== TVP15 (Golgi apparatus membrane protein TVP15), Saccharomyces cerevisiae [Q03860] ==

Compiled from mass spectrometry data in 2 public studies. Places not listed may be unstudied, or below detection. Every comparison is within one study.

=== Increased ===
- Saccharomyces cerevisiae BY4741 yeast cells | spe1 deletion vs wild type, both under 6 h nitrogen starvation | quantified only in spe1 deletion (n=4)

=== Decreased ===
- Saccharomyces cerevisiae chemostat cultures at dilution rate 0.2 per hour | nitrogen limitation (C/N 50) vs carbon limitation | 1.9x (n=2)
- Saccharomyces cerevisiae chemostat cultures at dilution rate 0.2 per hour | nitrogen limitation (C/N 115) vs carbon limitation | 2.1x (n=2)